Eukaryotic translation initiation factor 3 subunit J-A (Eif3j1), Mus musculus [Q3UGC7]

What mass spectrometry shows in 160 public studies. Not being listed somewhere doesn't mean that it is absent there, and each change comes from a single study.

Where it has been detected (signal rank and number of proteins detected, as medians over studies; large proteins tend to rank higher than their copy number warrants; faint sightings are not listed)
mini-oocytes	rank 260 of 6000 (1 study)
BV-2 cells	rank 270 of 6200 (3 studies, 230 to 410)
Paneth cells	rank 450 of 4600 (1 study)
Paneth cells (Mus musculus with Salmonella enterica)	rank 450 of 4600 (1 study)
C2C12 cells	rank 570 of 7200 (1 study)
full-grown oocytes	rank 450 of 4200 (1 study)
IMG microglial cells	rank 620 of 7700 (2 studies, 530 to 710)
hepatoma cells	rank 660 of 8600 (1 study)
immortalized macrophages	rank 520 of 4900 (1 study)
blood progenitor cells	rank 680 of 8300 (1 study)
CD8+ T cells	rank 690 of 7100 (5 studies, 450 to 2600)
Pfa1 embryonic fibroblasts	rank 360 of 1900 (1 study)
primary hepatocytes	rank 590 of 4900 (2 studies, 290 to 880)
morula	rank 570 of 4300 (2 studies, 430 to 720)
podocytes	rank 770 of 7400 (1 study)
pancreatic cancer cells	rank 800 of 7100 (1 study)
ovary	rank 840 of 7900 (1 study)
small cell lung cancer cells	rank 730 of 5700 (1 study)
fibroblasts	rank 860 of 7900 (1 study)
Hepa 1-6 cells	rank 780 of 6100 (2 studies, 710 to 850)
head	rank 780 of 5800 (1 study)
cultured microglia	rank 860 of 7000 (1 study)
MEF cells	rank 750 of 5100 (1 study)
MC3T3 cells	rank 230 of 480 (1 study)
embryo	rank 800 of 5400 (2 studies, 650 to 950)
cytotoxic T cells	rank 920 of 6800 (3 studies, 770 to 980)
dorsal root ganglion	rank 1100 of 8800 (2 studies, 1000 to 1200)
Th2 cells	rank 980 of 7100 (1 study)
oocytes	rank 850 of 4700 (2 studies, 520 to 1200)
late 2-cell embryo	rank 900 of 5200 (2 studies, 560 to 1200)
microglia	rank 1000 of 6700 (6 studies, 420 to 1400)
pancreas	rank 1100 of 7400 (2 studies, 530 to 1700)
activated B cells	rank 1200 of 7800 (2 studies, 760 to 1500)
Ba/F3 cells	rank 920 of 4900 (1 study)
late 1-cell embryo	rank 950 of 5200 (2 studies, 660 to 1200)
C2C12 myotubes	rank 920 of 4700 (2 studies, 640 to 1200)
pancreatic islets	rank 1300 of 8500 (2 studies, 1200 to 1400)
neural progenitor cells	rank 460 of 1100 (1 study)
spinal cord macrophages	rank 1300 of 8400 (1 study)
prostate	rank 800 of 3100 (2 studies, 780 to 820)
gonadal white adipocytes	rank 1300 of 7600 (1 study)
hepatocytes	rank 1100 of 5300 (2 studies, 180 to 2000)
lineage-negative bone marrow cells	rank 960 of 4000 (1 study)
MII oocytes	rank 1100 of 5200 (2 studies, 680 to 1600)
colon	rank 1400 of 7500 (3 studies, 1100 to 1800)
RAW264.7 cells	rank 990 of 4000 (2 studies, 640 to 1300)
glomeruli	rank 1600 of 9700 (1 study)
retinal progenitor cells	rank 1100 of 4700 (1 study)
retina	rank 1100 of 4500 (4 studies, 790 to 1500)
N9 microglia	rank 1400 of 6300 (1 study)
hippocampal neurons	rank 1600 of 8000 (1 study)
skeletal muscle	rank 980 of 3000 (4 studies, 550 to 1100)
bone marrow-derived macrophages	rank 1400 of 6300 (4 studies, 1100 to 1800)
brainstem	rank 1300 of 5000 (2 studies, 1100 to 1500)
kidney glomerulus	rank 1700 of 8800 (1 study)
LSK hematopoietic stem and progenitor cells	rank 730 of 1500 (1 study)
lacrimal gland	rank 720 of 1500 (1 study)
adipose tissue	rank 1500 of 6500 (1 study)
naive CD4+ T cells	rank 1100 of 3100 (1 study)
thoracic aorta	rank 1800 of 7900 (1 study)
heart left ventricle	rank 1400 of 5100 (2 studies, 1400 to 1500)
NSC-34 cells	rank 1600 of 6300 (1 study)
3T3-L1 adipocytes	rank 1100 of 3000 (1 study)
nucleus accumbens	rank 1200 of 3400 (2 studies, 990 to 1400)
sciatic nerve	rank 1700 of 6800 (2 studies, 1500 to 1900)
GT1-7 cells	rank 1300 of 3700 (1 study)
neural stem cells	rank 1700 of 6500 (2 studies, 1100 to 2300)
alveolar type 2 cells	rank 1300 of 3700 (1 study)
granulosa cells	rank 1200 of 3200 (1 study)
corpus callosum	rank 1500 of 4500 (1 study)
brain endothelial cells	rank 1900 of 7200 (1 study)
cortical GFP-negative cells	rank 1400 of 3900 (2 studies, 1200 to 1700)
right ventricle	rank 1700 of 4900 (1 study)
heart	rank 1400 of 3300 (8 studies, middle half 1100 to 1600)
cardiomyocytes	rank 1900 of 5800 (2 studies, 780 to 3000)
spinal cord	rank 1400 of 3300 (3 studies, 1300 to 2200)
blood plasma	rank 1200 of 2400 (1 study)
cortical astrocytes	rank 2000 of 6500 (1 study)
kidney	rank 2100 of 6800 (7 studies, 670 to 2600)
aortic arch	rank 1100 of 1700 (1 study)
hippocampus	rank 1800 of 4500 (10 studies, middle half 1400 to 1900)
MH22a cells	rank 2100 of 6300 (1 study)
kidney tubules	rank 2000 of 5600 (1 study)
cerebellum	rank 1600 of 3500 (4 studies, 1300 to 1800)
TtT/GF cells	rank 1300 of 2000 (1 study)
monocytic MDSCs	rank 1300 of 1900 (1 study)
frontal cortex	rank 2100 of 4200 (1 study)
colon (Mus musculus with Citrobacter rodentium)	rank 2600 of 4700 (1 study)
intestinal crypts	rank 2400 of 4100 (1 study)
embryonic stem cells	rank 3300 of 6800 (3 studies, 2400 to 4400)

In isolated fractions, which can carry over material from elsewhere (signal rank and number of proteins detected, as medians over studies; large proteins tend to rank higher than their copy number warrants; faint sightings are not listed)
blood plasma, extracellular vesicles	rank 81 of 1500 (1 study)
macrophages, ribosomes	rank 130 of 1400 (1 study)
C2C12 cells, cytoplasm	rank 500 of 6900 (1 study)
triceps brachii muscle, soluble fraction	rank 210 of 720 (1 study)
brain microvessels, microvascular fragments	rank 960 of 9100 (1 study)
pancreas, soluble fraction	rank 700 of 4000 (1 study)
liver, membranes	rank 470 of 1700 (1 study)
liver, post-nuclear supernatant	rank 780 of 3800 (1 study)
bone marrow, cytoplasm	rank 1100 of 7300 (1 study)
heart left ventricle, soluble fraction	rank 980 of 3800 (1 study)
embryonic stem cells, nucleus	rank 1000 of 4200 (1 study)
gonadal white adipocytes, culture medium	rank 1400 of 6900 (1 study)
hippocampus, cytosol	rank 1600 of 7800 (1 study)
cerebral cortex, cytosol	rank 1700 of 8200 (1 study)

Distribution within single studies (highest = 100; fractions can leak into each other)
BV-2 cells 100, cultured microglia 45, microglia 31
liver 100, kidney 56, brain 54
dorsal root ganglion 100, sciatic nerve 47, dorsal spinal cord 33
fractions of neural stem cells: cytosol 100, whole 59, nucleus 16
fractions of 4T1 cells: 2800 g pellet 100, blebbisomes 69, large extracellular vesicles 69, motile vesicles 26, down to small extracellular vesicles 22

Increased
CD19+ B cells sorted from lymph nodes of adult C57BL/6 mice | LPS and IL-4 (24 h) vs naive | 1.5x (n=3)
B cells purified from lymph nodes of adult C57BL/6 mice | anti-IgM + anti-CD40 (40 h) vs naive | 1.7x (n=3)
allograft tumors of mouse melanoma cells grown in C57BL/6 mice | Ndufs4 knockout vs non-targeting control | 1.4x (n=4)
naive CD4+ T cells purified from spleens of mice | 24 h activation with anti-CD3/CD28 vs resting, young mice | 1.6x (n=3)

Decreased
primary B cells from mouse lymph nodes | activated vs naive | quantified only in Naive (n=3)
mouse Ba/F3 cells expressing FLT3-ITD with the insertion in the juxtamembrane domain | quizartinib (24 h) vs untreated | 1.5x (n=4)
20,000×g organelle pellet of bone marrow-derived macrophages from mice | Spg11 knockout vs wild type, both after LPS priming and intracellular LPS | 6.4x (n=4)
mouse EPP2 pancreatic cancer cells with doxycycline-induced Cas9 | Ctu1 knockout vs control, both DMSO | 1.7x (n=5)
mouse EPP2 pancreatic cancer cells with doxycycline-induced Cas9 | Elp3 knockout vs control, both DMSO | 1.7x (n=5)
mouse EPP2 pancreatic cancer cells with doxycycline-induced Cas9 | Ctu1 knockout vs control, both with 50 nM rapamycin | 1.7x (n=5)
mouse EPP2 pancreatic cancer cells with doxycycline-induced Cas9 | Elp3 knockout vs control, both with 50 nM rapamycin | 1.5x (n=5)
primary hepatocytes isolated from liver of adult male C57BL/6NTac mice and 2D-cultured vs liver of adult male C57BL/6NTac mice | 24 h 2D culture of primary hepatocytes vs whole liver | 2x (n=8)

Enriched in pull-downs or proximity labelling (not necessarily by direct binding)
streptavidin pull-downs from striatum of adult mice with APEX2 expressed in dopaminergic neurons | APEX2 labeling vs APEX2-negative control | 7.6x (n=4)
streptavidin pull-downs from ventral midbrain of adult mice with APEX2 expressed in dopaminergic neurons | APEX2 labeling vs APEX2-negative control | quantified only in VM APEX2 (n=4)

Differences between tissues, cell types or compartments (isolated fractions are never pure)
extracellular vesicles from mouse 4T1 breast cancer cells | MoVes vs large EVs | 2.8x lower (n=3)
Mus musculus | GFP-positive interneurons vs GFP-negative cells, both sham | quantified only in GFP- sham (n=6)
Mus musculus | dorsal spinal cord vs dorsal root ganglia | 3x lower (n=6)
Mus musculus | liver vs brain | 1.6x higher (n=2)
Mus musculus | liver vs brain | 1.8x higher (n=2)
mouse neural stem cells | nucleus vs whole cell input | 3.7x lower (n=4)
mouse neural stem cells | nucleus vs cytosol | 6.2x lower (n=4)

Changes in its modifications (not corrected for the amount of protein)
T112 phosphorylation (Q3UGC7): hippocampus of adult male C57BL/6N mice | pilocarpine-induced status epilepticus vs mock treatment, both 4 h after, diazepam given to both | 1.3x higher (n=4)